Proteome of quadriceps muscle from diet-induced obese control mice for a beta-cell inceptor knockout [1-224 of 4043]

Quadriceps muscles were taken from obese adult male C57BL/6J mice fed a high-fat, high-sucrose diet. These mice carried floxed inceptor alleles without the tamoxifen-inducible Ins1-Cre, so they served as controls for an adult-onset beta-cell deletion of inceptor, an inhibitor of insulin and IGF1 receptor signalling. Whole muscle was measured by label-free data-independent mass spectrometry.

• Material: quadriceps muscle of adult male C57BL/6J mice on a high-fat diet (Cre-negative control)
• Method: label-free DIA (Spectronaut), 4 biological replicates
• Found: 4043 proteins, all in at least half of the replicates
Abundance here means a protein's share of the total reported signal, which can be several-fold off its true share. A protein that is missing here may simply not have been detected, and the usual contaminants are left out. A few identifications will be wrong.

{"Rank": 1, "Gene": "Pvalb", "Protein name": "Parvalbumin alpha", "Amount (%)": 15}
{"Rank": 2, "Gene": "Gapdh", "Protein name": "Glyceraldehyde-3-phosphate dehydrogenase", "Amount (%)": 7.3}
{"Rank": 3, "Gene": "Actc1", "Protein name": "Actin, alpha cardiac muscle 1", "Amount (%)": 7}
{"Rank": 4, "Gene": "Ckm", "Protein name": "Creatine kinase M-type", "Amount (%)": 3.8}
{"Rank": 5, "Gene": "Actn3", "Protein name": "Alpha-actinin-3", "Amount (%)": 2.2}
{"Rank": 6, "Gene": "Tpm3", "Protein name": "Tropomyosin alpha-3 chain", "Amount (%)": 2}
{"Rank": 7, "Gene": "Tpi1", "Protein name": "Triosephosphate isomerase", "Amount (%)": 1.9}
{"Rank": 8, "Gene": "Myh4", "Protein name": "Myosin-4", "Amount (%)": 1.9}
{"Rank": 9, "Gene": "Aldoa", "Protein name": "Fructose-bisphosphate aldolase A", "Amount (%)": 1.9}
{"Rank": 10, "Gene": "Atp5f1b", "Protein name": "ATP synthase F(1) complex catalytic subunit beta, mitochondrial", "Amount (%)": 1.7}
{"Rank": 11, "Gene": "Eno3", "Protein name": "Beta-enolase", "Amount (%)": 1.7}
{"Rank": 12, "Gene": "Hba-a1", "Protein name": "Isoform of P01942, GLOBIN domain-containing protein", "Amount (%)": 1.5}
{"Rank": 13, "Gene": "Atp2a1", "Protein name": "Sarcoplasmic/endoplasmic reticulum calcium ATPase 1", "Amount (%)": 1.4}
{"Rank": 14, "Gene": "Cox6c", "Protein name": "Cytochrome c oxidase subunit 6C", "Amount (%)": 1.2}
{"Rank": 15, "Gene": "Ak1", "Protein name": "Adenylate kinase isoenzyme 1", "Amount (%)": 1}
{"Rank": 16, "Gene": "Fabp3", "Protein name": "Fatty acid-binding protein, heart", "Amount (%)": 0.9}
{"Rank": 17, "Gene": "Mb", "Protein name": "Myoglobin", "Amount (%)": 0.82}
{"Rank": 18, "Gene": "H4c1", "Protein name": "Histone H4", "Amount (%)": 0.74}
{"Rank": 19, "Gene": "Ldha", "Protein name": "L-lactate dehydrogenase A chain", "Amount (%)": 0.65}
{"Rank": 20, "Gene": "Alb", "Protein name": "Albumin", "Amount (%)": 0.63}
{"Rank": 21, "Gene": "Hbb-bs", "Protein name": "GLOBIN domain-containing protein", "Amount (%)": 0.55}
{"Rank": 22, "Gene": "Tnni2", "Protein name": "Isoform of P13412, Troponin I, fast skeletal muscle", "Amount (%)": 0.54}
{"Rank": 23, "Gene": "Pygm", "Protein name": "Isoform of Q9WUB3, Alpha-1,4 glucan phosphorylase", "Amount (%)": 0.53}
{"Rank": 24, "Gene": "Acta2", "Protein name": "Isoform of P62737, Actin, aortic smooth muscle", "Amount (%)": 0.53}
{"Rank": 25, "Gene": "Actn2", "Protein name": "Alpha-actinin-2", "Amount (%)": 0.51}
{"Rank": 26, "Gene": "Pkm", "Protein name": "Pyruvate kinase PKM", "Amount (%)": 0.5}
{"Rank": 27, "Gene": "Casq2", "Protein name": "Calsequestrin-2", "Amount (%)": 0.48}
{"Rank": 28, "Gene": "Gpi", "Protein name": "Glucose-6-phosphate isomerase", "Amount (%)": 0.43}
{"Rank": 29, "Gene": "Suclg1", "Protein name": "Succinate--CoA ligase [ADP/GDP-forming] subunit alpha, mitochondrial", "Amount (%)": 0.4}
{"Rank": 30, "Gene": "Mdh1", "Protein name": "Malate dehydrogenase, cytoplasmic", "Amount (%)": 0.39}
{"Rank": 31, "Gene": "Uqcrb", "Protein name": "Cytochrome b-c1 complex subunit 7", "Amount (%)": 0.37}
{"Rank": 32, "Gene": "Pdlim7", "Protein name": "PDZ and LIM domain protein 7", "Amount (%)": 0.34}
{"Rank": 33, "Gene": "Pfkm", "Protein name": "ATP-dependent 6-phosphofructokinase, muscle type", "Amount (%)": 0.33}
{"Rank": 34, "Gene": "Pgam1", "Protein name": "Phosphoglycerate mutase 1", "Amount (%)": 0.33}
{"Rank": 35, "Gene": "Pgk1", "Protein name": "Phosphoglycerate kinase 1", "Amount (%)": 0.32}
{"Rank": 36, "Gene": "Capg", "Protein name": "Isoform of P24452, Capping protein (Actin filament), gelsolin-like", "Amount (%)": 0.32}
{"Rank": 37, "Gene": "Mdh2", "Protein name": "Malate dehydrogenase, mitochondrial", "Amount (%)": 0.31}
{"Rank": 38, "Gene": "Atp5mg", "Protein name": "ATP synthase F(0) complex subunit g, mitochondrial", "Amount (%)": 0.3}
{"Rank": 39, "Gene": "Tpm2", "Protein name": "Isoform of P58774, Tropomyosin beta chain", "Amount (%)": 0.29}
{"Rank": 40, "Gene": "Myl1", "Protein name": "Myosin light chain 1/3, skeletal muscle isoform", "Amount (%)": 0.29}
{"Rank": 41, "Gene": "Slc25a3", "Protein name": "Solute carrier family 25 member 3", "Amount (%)": 0.29}
{"Rank": 42, "Gene": "Eef1a2", "Protein name": "Elongation factor 1-alpha 2", "Amount (%)": 0.28}
{"Rank": 43, "Gene": "Cryab", "Protein name": "Alpha-crystallin B chain", "Amount (%)": 0.28}
{"Rank": 44, "Gene": "Mpc1", "Protein name": "Mitochondrial pyruvate carrier 1", "Amount (%)": 0.27}
{"Rank": 45, "Gene": "Vdac1", "Protein name": "Non-selective voltage-gated ion channel VDAC1", "Amount (%)": 0.26}
{"Rank": 46, "Gene": "Pdlim5", "Protein name": "PDZ and LIM domain protein 5", "Amount (%)": 0.25}
{"Rank": 47, "Gene": "Pebp1", "Protein name": "Phosphatidylethanolamine-binding protein 1", "Amount (%)": 0.22}
{"Rank": 48, "Gene": "Cox6a2", "Protein name": "Cytochrome c oxidase subunit 6A2, mitochondrial", "Amount (%)": 0.22}
{"Rank": 49, "Gene": "Atp5f1c", "Protein name": "ATP synthase F(1) complex subunit gamma, mitochondrial", "Amount (%)": 0.22}
{"Rank": 50, "Gene": "Neb", "Protein name": "SH3 domain-containing protein", "Amount (%)": 0.22}
{"Rank": 51, "Gene": "Sod2", "Protein name": "Superoxide dismutase [Mn], mitochondrial", "Amount (%)": 0.21}
{"Rank": 52, "Gene": "Col1a2", "Protein name": "Collagen alpha-2(I) chain", "Amount (%)": 0.2}
{"Rank": 53, "Gene": "Lgals1", "Protein name": "Galectin-1", "Amount (%)": 0.2}
{"Rank": 54, "Gene": "Eef1a1", "Protein name": "Elongation factor 1-alpha 1", "Amount (%)": 0.2}
{"Rank": 55, "Gene": "Gys1", "Protein name": "Glycogen [starch] synthase, muscle", "Amount (%)": 0.19}
{"Rank": 56, "Gene": "Cycs", "Protein name": "Cytochrome c, somatic", "Amount (%)": 0.19}
{"Rank": 57, "Gene": "Tuba4a", "Protein name": "Tubulin alpha-4A chain", "Amount (%)": 0.19}
{"Rank": 58, "Gene": "Hspb6", "Protein name": "Heat shock protein beta-6", "Amount (%)": 0.19}
{"Rank": 59, "Gene": "Ca3", "Protein name": "Carbonic anhydrase 3", "Amount (%)": 0.19}
{"Rank": 60, "Gene": "Pgm1", "Protein name": "Isoform of Q9D0F9, Phosphoglucomutase-1", "Amount (%)": 0.18}
{"Rank": 61, "Gene": "Atp5pd", "Protein name": "ATP synthase peripheral stalk subunit d, mitochondrial", "Amount (%)": 0.18}
{"Rank": 62, "Gene": "Tnnc2", "Protein name": "Troponin C, skeletal muscle", "Amount (%)": 0.17}
{"Rank": 63, "Gene": "Capza2", "Protein name": "F-actin-capping protein subunit alpha-2", "Amount (%)": 0.16}
{"Rank": 64, "Gene": "Myoz1", "Protein name": "Myozenin-1", "Amount (%)": 0.16}
{"Rank": 65, "Gene": "Fh", "Protein name": "Fumarate hydratase, mitochondrial", "Amount (%)": 0.15}
{"Rank": 66, "Gene": "Atp5f1a", "Protein name": "ATP synthase F(1) complex subunit alpha, mitochondrial", "Amount (%)": 0.15}
{"Rank": 67, "Gene": "Eno2", "Protein name": "Gamma-enolase", "Amount (%)": 0.15}
{"Rank": 68, "Gene": "Glo1", "Protein name": "Lactoylglutathione lyase", "Amount (%)": 0.15}
{"Rank": 69, "Gene": "Zkscan2", "Protein name": "Zinc finger with KRAB and SCAN domains 2", "Amount (%)": 0.15}
{"Rank": 70, "Gene": "Atp5po", "Protein name": "ATP synthase peripheral stalk subunit OSCP, mitochondrial", "Amount (%)": 0.14}
{"Rank": 71, "Gene": "Mtco1", "Protein name": "Cytochrome c oxidase subunit 1", "Amount (%)": 0.14}
{"Rank": 72, "Gene": "Camk2b", "Protein name": "Calcium/calmodulin-dependent protein kinase type II subunit beta", "Amount (%)": 0.14}
{"Rank": 73, "Gene": "Col1a1", "Protein name": "Collagen alpha-1(I) chain", "Amount (%)": 0.14}
{"Rank": 74, "Gene": "Myh13", "Protein name": "Myosin, heavy polypeptide 13, skeletal muscle", "Amount (%)": 0.14}
{"Rank": 75, "Gene": "Gyg1", "Protein name": "Glycogenin-1", "Amount (%)": 0.14}
{"Rank": 76, "Gene": "Cox5b", "Protein name": "Cytochrome c oxidase subunit 5B, mitochondrial", "Amount (%)": 0.14}
{"Rank": 77, "Gene": "Prdx1", "Protein name": "Peroxiredoxin-1", "Amount (%)": 0.13}
{"Rank": 78, "Gene": "Acadl", "Protein name": "Isoform of P51174, Long-chain specific acyl-CoA dehydrogenase, mitochondrial", "Amount (%)": 0.13}
{"Rank": 79, "Gene": "Eif5a", "Protein name": "Eukaryotic translation initiation factor 5A-1", "Amount (%)": 0.13}
{"Rank": 80, "Gene": "Ampd1", "Protein name": "AMP deaminase 1", "Amount (%)": 0.13}
{"Rank": 81, "Gene": "Ndufa7", "Protein name": "NADH dehydrogenase [ubiquinone] 1 alpha subcomplex subunit 7", "Amount (%)": 0.13}
{"Rank": 82, "Gene": "Slc25a11", "Protein name": "Mitochondrial 2-oxoglutarate/malate carrier protein", "Amount (%)": 0.13}
{"Rank": 83, "Gene": "Eloc", "Protein name": "Elongin-C", "Amount (%)": 0.13}
{"Rank": 84, "Gene": "Phka1", "Protein name": "Phosphorylase b kinase regulatory subunit alpha, skeletal muscle isoform", "Amount (%)": 0.13}
{"Rank": 85, "Gene": "Dbi", "Protein name": "Acyl-CoA-binding protein", "Amount (%)": 0.13}
{"Rank": 86, "Gene": "Myoz3", "Protein name": "Myozenin-3", "Amount (%)": 0.12}
{"Rank": 87, "Gene": "Slc25a5", "Protein name": "ADP/ATP translocase 2", "Amount (%)": 0.12}
{"Rank": 88, "Gene": "Rtn1", "Protein name": "Reticulon-1", "Amount (%)": 0.12}
{"Rank": 89, "Gene": "Ccdc180", "Protein name": "Isoform of J3QNE4, Coiled-coil domain-containing 180", "Amount (%)": 0.12}
{"Rank": 90, "Gene": "Hbb-b1", "Protein name": "Hemoglobin subunit beta-1", "Amount (%)": 0.12}
{"Rank": 91, "Gene": "Rab6a", "Protein name": "Ras-related protein Rab-6A", "Amount (%)": 0.12}
{"Rank": 92, "Gene": "Phkb", "Protein name": "Phosphorylase b kinase regulatory subunit beta", "Amount (%)": 0.12}
{"Rank": 93, "Gene": "Cox7b", "Protein name": "Cytochrome c oxidase subunit 7B, mitochondrial", "Amount (%)": 0.12}
{"Rank": 94, "Gene": "Ndufv1", "Protein name": "NADH dehydrogenase [ubiquinone] flavoprotein 1, mitochondrial", "Amount (%)": 0.12}
{"Rank": 95, "Gene": "Adss1", "Protein name": "Adenylosuccinate synthetase isozyme 1", "Amount (%)": 0.11}
{"Rank": 96, "Gene": "Gstm2", "Protein name": "Glutathione S-transferase Mu 2", "Amount (%)": 0.11}
{"Rank": 97, "Gene": "Des", "Protein name": "Desmin", "Amount (%)": 0.11}
{"Rank": 98, "Gene": "Atp5mj", "Protein name": "ATP synthase F(0) complex subunit j, mitochondrial", "Amount (%)": 0.11}
{"Rank": 99, "Gene": "Got1", "Protein name": "Aspartate aminotransferase, cytoplasmic", "Amount (%)": 0.11}
{"Rank": 100, "Gene": "Sv2a", "Protein name": "Synaptic vesicle glycoprotein 2A", "Amount (%)": 0.11}
{"Rank": 101, "Gene": "Cfl2", "Protein name": "Cofilin-2", "Amount (%)": 0.11}
{"Rank": 102, "Gene": "Hspa8", "Protein name": "Heat shock cognate 71 kDa protein", "Amount (%)": 0.11}
{"Rank": 103, "Gene": "Rps4x", "Protein name": "Small ribosomal subunit protein eS4", "Amount (%)": 0.11}
{"Rank": 104, "Gene": "Ndufa12", "Protein name": "NADH dehydrogenase [ubiquinone] 1 alpha subcomplex subunit 12", "Amount (%)": 0.11}
{"Rank": 105, "Gene": "Ckmt1", "Protein name": "Creatine kinase U-type, mitochondrial", "Amount (%)": 0.11}
{"Rank": 106, "Gene": "Hspe1", "Protein name": "10 kDa heat shock protein, mitochondrial", "Amount (%)": 0.1}
{"Rank": 107, "Gene": "Got2", "Protein name": "Aspartate aminotransferase, mitochondrial", "Amount (%)": 0.1}
{"Rank": 108, "Gene": "Acyp2", "Protein name": "Acylphosphatase-2", "Amount (%)": 0.1}
{"Rank": 109, "Gene": "Rtn2", "Protein name": "Reticulon-2", "Amount (%)": 0.1}
{"Rank": 110, "Gene": "Acadvl", "Protein name": "Very long-chain specific acyl-CoA dehydrogenase, mitochondrial", "Amount (%)": 0.099}
{"Rank": 111, "Gene": "Ywhae", "Protein name": "14-3-3 protein epsilon", "Amount (%)": 0.099}
{"Rank": 112, "Gene": "Atp5f1d", "Protein name": "ATP synthase F(1) complex subunit delta, mitochondrial", "Amount (%)": 0.098}
{"Rank": 113, "Gene": "Hhatl", "Protein name": "Protein-cysteine N-palmitoyltransferase HHAT-like protein", "Amount (%)": 0.097}
{"Rank": 114, "Gene": "Aco2", "Protein name": "Aconitate hydratase, mitochondrial", "Amount (%)": 0.097}
{"Rank": 115, "Gene": "Ryr1", "Protein name": "Ryanodine receptor 1", "Amount (%)": 0.097}
{"Rank": 116, "Gene": "Idh3a", "Protein name": "Isocitrate dehydrogenase [NAD] subunit alpha, mitochondrial", "Amount (%)": 0.096}
{"Rank": 117, "Gene": "Col6a2", "Protein name": "Collagen alpha-2(VI) chain", "Amount (%)": 0.096}
{"Rank": 118, "Gene": "Gpd1", "Protein name": "Glycerol-3-phosphate dehydrogenase [NAD(+)], cytoplasmic", "Amount (%)": 0.095}
{"Rank": 119, "Gene": "Vdac2", "Protein name": "Non-selective voltage-gated ion channel VDAC2", "Amount (%)": 0.094}
{"Rank": 120, "Gene": "Pdha1", "Protein name": "Pyruvate dehydrogenase E1 component subunit alpha, somatic form, mitochondrial", "Amount (%)": 0.093}
{"Rank": 121, "Gene": "Vdac3", "Protein name": "Non-selective voltage-gated ion channel VDAC3", "Amount (%)": 0.091}
{"Rank": 122, "Gene": "Gm20390", "Protein name": "Gm20390 readthrough, Nucleoside diphosphate kinase", "Amount (%)": 0.091}
{"Rank": 123, "Gene": "Uqcrc2", "Protein name": "Cytochrome b-c1 complex subunit 2, mitochondrial", "Amount (%)": 0.09}
{"Rank": 124, "Gene": "Ndufv2", "Protein name": "NADH dehydrogenase [ubiquinone] flavoprotein 2, mitochondrial", "Amount (%)": 0.088}
{"Rank": 125, "Gene": "Ndufa4", "Protein name": "Cytochrome c oxidase subunit NDUFA4", "Amount (%)": 0.086}
{"Rank": 126, "Gene": "Cavin1", "Protein name": "Caveolae-associated protein 1", "Amount (%)": 0.085}
{"Rank": 127, "Gene": "Prdx5", "Protein name": "Peroxiredoxin-5, mitochondrial", "Amount (%)": 0.085}
{"Rank": 128, "Gene": "Qdpr", "Protein name": "Dihydropteridine reductase", "Amount (%)": 0.084}
{"Rank": 129, "Gene": "Fhl1", "Protein name": "Isoform of P97447, Four and a half LIM domains protein 1", "Amount (%)": 0.083}
{"Rank": 130, "Gene": "Trim9", "Protein name": "E3 ubiquitin-protein ligase TRIM9", "Amount (%)": 0.083}
{"Rank": 131, "Gene": "Serpina1c", "Protein name": "Isoform of Q00896, SERPIN domain-containing protein", "Amount (%)": 0.083}
{"Rank": 132, "Gene": "Rtn4", "Protein name": "Reticulon-4", "Amount (%)": 0.082}
{"Rank": 133, "Gene": "Lactb", "Protein name": "Serine beta-lactamase-like protein LACTB, mitochondrial", "Amount (%)": 0.079}
{"Rank": 134, "Gene": "Fbp2", "Protein name": "Fructose-1,6-bisphosphatase isozyme 2", "Amount (%)": 0.079}
{"Rank": 135, "Gene": "Slmap", "Protein name": "Sarcolemmal membrane-associated protein", "Amount (%)": 0.078}
{"Rank": 136, "Gene": "Mrpl53", "Protein name": "Large ribosomal subunit protein mL53", "Amount (%)": 0.078}
{"Rank": 137, "Gene": "Tpm1", "Protein name": "Isoform of P58771, Tpm1 protein", "Amount (%)": 0.077}
{"Rank": 138, "Gene": "Obscn", "Protein name": "Obscurin", "Amount (%)": 0.076}
{"Rank": 139, "Gene": "Macrod1", "Protein name": "ADP-ribose glycohydrolase MACROD1", "Amount (%)": 0.075}
{"Rank": 140, "Gene": "Tmx4", "Protein name": "Thioredoxin-related transmembrane protein 4", "Amount (%)": 0.073}
{"Rank": 141, "Gene": "Acadm", "Protein name": "Medium-chain specific acyl-CoA dehydrogenase, mitochondrial", "Amount (%)": 0.072}
{"Rank": 142, "Gene": "Mif", "Protein name": "Macrophage migration inhibitory factor", "Amount (%)": 0.071}
{"Rank": 143, "Gene": "Idh3g", "Protein name": "Isocitrate dehydrogenase [NAD] subunit gamma 1, mitochondrial", "Amount (%)": 0.071}
{"Rank": 144, "Gene": "Serpina1d", "Protein name": "Alpha-1-antitrypsin 1-4", "Amount (%)": 0.07}
{"Rank": 145, "Gene": "Sucla2", "Protein name": "Succinate--CoA ligase [ADP-forming] subunit beta, mitochondrial", "Amount (%)": 0.069}
{"Rank": 146, "Gene": "H2bc7", "Protein name": "Histone H2B type 1-F/J/L", "Amount (%)": 0.069}
{"Rank": 147, "Gene": "Cox6b1", "Protein name": "Cytochrome c oxidase subunit 6B1", "Amount (%)": 0.069}
{"Rank": 148, "Gene": "Fhl3", "Protein name": "Four and a half LIM domains protein 3", "Amount (%)": 0.068}
{"Rank": 149, "Gene": "Eci1", "Protein name": "Enoyl-CoA delta isomerase 1, mitochondrial", "Amount (%)": 0.067}
{"Rank": 150, "Gene": "Hacd1", "Protein name": "Very-long-chain (3R)-3-hydroxyacyl-CoA dehydratase 1", "Amount (%)": 0.066}
{"Rank": 151, "Gene": "Agl", "Protein name": "4-alpha-glucanotransferase", "Amount (%)": 0.066}
{"Rank": 152, "Gene": "Ndufs2", "Protein name": "NADH dehydrogenase [ubiquinone] iron-sulfur protein 2, mitochondrial", "Amount (%)": 0.065}
{"Rank": 153, "Gene": "Ndufs5", "Protein name": "NADH dehydrogenase [ubiquinone] iron-sulfur protein 5", "Amount (%)": 0.065}
{"Rank": 154, "Gene": "Decr1", "Protein name": "2,4-dienoyl-CoA reductase [(3E)-enoyl-CoA-producing], mitochondrial", "Amount (%)": 0.063}
{"Rank": 155, "Gene": "Ociad2", "Protein name": "OCIA domain-containing protein 2", "Amount (%)": 0.063}
{"Rank": 156, "Gene": "Hint1", "Protein name": "Adenosine 5'-monophosphoramidase HINT1", "Amount (%)": 0.062}
{"Rank": 157, "Gene": "Sod1", "Protein name": "Superoxide dismutase [Cu-Zn]", "Amount (%)": 0.062}
{"Rank": 158, "Gene": "Cox5a", "Protein name": "Cytochrome c oxidase subunit 5A, mitochondrial", "Amount (%)": 0.061}
{"Rank": 159, "Gene": "Ndufb1", "Protein name": "NADH dehydrogenase [ubiquinone] 1 beta subcomplex subunit 1", "Amount (%)": 0.06}
{"Rank": 160, "Gene": "Ndufa9", "Protein name": "NADH dehydrogenase [ubiquinone] 1 alpha subcomplex subunit 9, mitochondrial", "Amount (%)": 0.06}
{"Rank": 161, "Gene": "Pgam2", "Protein name": "Phosphoglycerate mutase 2", "Amount (%)": 0.06}
{"Rank": 162, "Gene": "Hsp90ab1", "Protein name": "Heat shock protein HSP 90-beta", "Amount (%)": 0.059}
{"Rank": 163, "Gene": "Ndufs1", "Protein name": "NADH-ubiquinone oxidoreductase 75 kDa subunit, mitochondrial", "Amount (%)": 0.059}
{"Rank": 164, "Gene": "Rdx", "Protein name": "Radixin", "Amount (%)": 0.059}
{"Rank": 165, "Gene": "Ppp1r14c", "Protein name": "Protein phosphatase 1 regulatory subunit 14C", "Amount (%)": 0.059}
{"Rank": 166, "Gene": "Camk2a", "Protein name": "Isoform of P11798, Calcium/calmodulin-dependent protein kinase", "Amount (%)": 0.059}
{"Rank": 167, "Gene": "Mybph", "Protein name": "Myosin-binding protein H", "Amount (%)": 0.058}
{"Rank": 168, "Gene": "Hibch", "Protein name": "3-hydroxyisobutyryl-CoA hydrolase, mitochondrial", "Amount (%)": 0.058}
{"Rank": 169, "Gene": "Coq5", "Protein name": "2-methoxy-6-polyprenyl-1,4-benzoquinol methylase, mitochondrial", "Amount (%)": 0.057}
{"Rank": 170, "Gene": "Cox7c", "Protein name": "Cytochrome c oxidase subunit 7C, mitochondrial", "Amount (%)": 0.057}
{"Rank": 171, "Gene": "Fam162a", "Protein name": "Protein FAM162A", "Amount (%)": 0.056}
{"Rank": 172, "Gene": "Bgn", "Protein name": "Biglycan", "Amount (%)": 0.056}
{"Rank": 173, "Gene": "Col6a3", "Protein name": "Isoform of E9PWQ3, Collagen, type VI, alpha 3", "Amount (%)": 0.056}
{"Rank": 174, "Gene": "Srgap3", "Protein name": "SLIT-ROBO Rho GTPase-activating protein 3", "Amount (%)": 0.055}
{"Rank": 175, "Gene": "Prelp", "Protein name": "Prolargin", "Amount (%)": 0.054}
{"Rank": 176, "Gene": "Nme1", "Protein name": "Nucleoside diphosphate kinase A", "Amount (%)": 0.054}
{"Rank": 177, "Gene": "Ndufa10", "Protein name": "NADH dehydrogenase [ubiquinone] 1 alpha subcomplex subunit 10, mitochondrial", "Amount (%)": 0.054}
{"Rank": 178, "Gene": "Ogn", "Protein name": "Mimecan", "Amount (%)": 0.054}
{"Rank": 179, "Gene": "Vps4a", "Protein name": "Vacuolar protein sorting-associated protein 4A", "Amount (%)": 0.054}
{"Rank": 180, "Gene": "Col6a1", "Protein name": "Collagen alpha-1(VI) chain", "Amount (%)": 0.053}
{"Rank": 181, "Gene": "Septin2", "Protein name": "Septin-2", "Amount (%)": 0.053}
{"Rank": 182, "Gene": "Uqcrc1", "Protein name": "Cytochrome b-c1 complex subunit 1, mitochondrial", "Amount (%)": 0.053}
{"Rank": 183, "Gene": "Gpx3", "Protein name": "Glutathione peroxidase 3", "Amount (%)": 0.052}
{"Rank": 184, "Gene": "Rhoa", "Protein name": "Transforming protein RhoA", "Amount (%)": 0.051}
{"Rank": 185, "Gene": "Sar1a", "Protein name": "Isoform of P36536, GTP-binding protein SAR1a", "Amount (%)": 0.051}
{"Rank": 186, "Gene": "Kgd4", "Protein name": "Alpha-ketoglutarate dehydrogenase component 4", "Amount (%)": 0.05}
{"Rank": 187, "Gene": "Rpl5", "Protein name": "Large ribosomal subunit protein uL18", "Amount (%)": 0.05}
{"Rank": 188, "Gene": "Ube2n", "Protein name": "Ubiquitin-conjugating enzyme E2 N", "Amount (%)": 0.05}
{"Rank": 189, "Gene": "Flnc", "Protein name": "Filamin-C", "Amount (%)": 0.049}
{"Rank": 190, "Gene": "Ctsd", "Protein name": "Cathepsin D", "Amount (%)": 0.049}
{"Rank": 191, "Gene": "Nipsnap2", "Protein name": "Isoform of O55126, NIPSNAP domain-containing protein", "Amount (%)": 0.049}
{"Rank": 192, "Gene": "Dnajc28", "Protein name": "DnaJ homolog subfamily C member 28", "Amount (%)": 0.048}
{"Rank": 193, "Gene": "Akr1b1", "Protein name": "Aldo-keto reductase family 1 member B1", "Amount (%)": 0.048}
{"Rank": 194, "Gene": "Gsta4", "Protein name": "Glutathione S-transferase A4", "Amount (%)": 0.048}
{"Rank": 195, "Gene": "Idh3b", "Protein name": "Isocitrate dehydrogenase", "Amount (%)": 0.047}
{"Rank": 196, "Gene": "Actb/Actg1", "Protein name": "Actin, cytoplasmic 1", "Amount (%)": 0.047}
{"Rank": 197, "Gene": "Sytl2", "Protein name": "Synaptotagmin-like protein 2", "Amount (%)": 0.046}
{"Rank": 198, "Gene": "Krt8", "Protein name": "Keratin, type II cytoskeletal 8", "Amount (%)": 0.045}
{"Rank": 199, "Gene": "Lancl1", "Protein name": "Glutathione S-transferase LANCL1", "Amount (%)": 0.045}
{"Rank": 200, "Gene": "Rps9", "Protein name": "Small ribosomal subunit protein uS4", "Amount (%)": 0.045}
{"Rank": 201, "Gene": "Ap2s1", "Protein name": "AP-2 complex subunit sigma", "Amount (%)": 0.045}
{"Rank": 202, "Gene": "Myom2", "Protein name": "Myomesin 2", "Amount (%)": 0.043}
{"Rank": 203, "Gene": "Atic", "Protein name": "Bifunctional purine biosynthesis protein ATIC", "Amount (%)": 0.043}
{"Rank": 204, "Gene": "Rpl19", "Protein name": "Large ribosomal subunit protein eL19", "Amount (%)": 0.042}
{"Rank": 205, "Gene": "Serpina3k", "Protein name": "Isoform of P07759, Serine protease inhibitor A3K", "Amount (%)": 0.042}
{"Rank": 206, "Gene": "Spryd4", "Protein name": "SPRY domain-containing protein 4", "Amount (%)": 0.042}
{"Rank": 207, "Gene": "Ryr2", "Protein name": "Ryanodine receptor 2", "Amount (%)": 0.042}
{"Rank": 208, "Gene": "Dusp3", "Protein name": "Dual specificity protein phosphatase 3", "Amount (%)": 0.042}
{"Rank": 209, "Gene": "Ndufb9", "Protein name": "NADH dehydrogenase [ubiquinone] 1 beta subcomplex subunit 9", "Amount (%)": 0.042}
{"Rank": 210, "Gene": "Col4a1", "Protein name": "Collagen alpha-1(IV) chain", "Amount (%)": 0.041}
{"Rank": 211, "Gene": "Ndufa8", "Protein name": "NADH dehydrogenase [ubiquinone] 1 alpha subcomplex subunit 8", "Amount (%)": 0.041}
{"Rank": 212, "Gene": "Mtnd1", "Protein name": "NADH-ubiquinone oxidoreductase chain 1", "Amount (%)": 0.041}
{"Rank": 213, "Gene": "Vapa", "Protein name": "Vesicle-associated membrane protein-associated protein A", "Amount (%)": 0.041}
{"Rank": 214, "Gene": "Sdhb", "Protein name": "Succinate dehydrogenase [ubiquinone] iron-sulfur subunit, mitochondrial", "Amount (%)": 0.04}
{"Rank": 215, "Gene": "Lum", "Protein name": "Lumican", "Amount (%)": 0.04}
{"Rank": 216, "Gene": "Park7", "Protein name": "Parkinson disease protein 7 homolog", "Amount (%)": 0.04}
{"Rank": 217, "Gene": "Hadha", "Protein name": "Trifunctional enzyme subunit alpha, mitochondrial", "Amount (%)": 0.04}
{"Rank": 218, "Gene": "Cacna1c", "Protein name": "Isoform of Q01815, Voltage-dependent L-type calcium channel subunit alpha", "Amount (%)": 0.04}
{"Rank": 219, "Gene": "Tecr", "Protein name": "Isoform of Q9CY27, Very-long-chain enoyl-CoA reductase", "Amount (%)": 0.039}
{"Rank": 220, "Gene": "Uqcrfs1", "Protein name": "Cytochrome b-c1 complex subunit Rieske, mitochondrial", "Amount (%)": 0.039}
{"Rank": 221, "Gene": "Akr7a2", "Protein name": "Aflatoxin B1 aldehyde reductase member 2", "Amount (%)": 0.039}
{"Rank": 222, "Gene": "Dmd", "Protein name": "Dystrophin", "Amount (%)": 0.039}
{"Rank": 223, "Gene": "Cfd", "Protein name": "Complement factor D", "Amount (%)": 0.039}
{"Rank": 224, "Gene": "Ppp2r1a", "Protein name": "Serine/threonine-protein phosphatase 2A 65 kDa regulatory subunit A alpha isoform", "Amount (%)": 0.038}

Parvalbumin, creatine kinase and glycolytic enzymes (Gapdh, Tpi1, Aldoa, Eno3, Pgk1, Pgam1) dominate, together with fast-fibre proteins such as Myh4, Actn3, Atp2a1 and Tnni2, as expected for a mainly fast-twitch mouse muscle. Haemoglobin and albumin come from blood.